Glycine max LOC100798407 (Pyruvate dehydrogenase E1 component subunit beta)

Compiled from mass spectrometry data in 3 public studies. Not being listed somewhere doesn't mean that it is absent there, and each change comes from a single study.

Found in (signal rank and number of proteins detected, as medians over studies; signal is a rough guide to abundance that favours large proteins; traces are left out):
leaf	#760 of 1900 (1 study)
root	#1500 of 5500 (1 study)
radicle	#1600 of 3100 (1 study)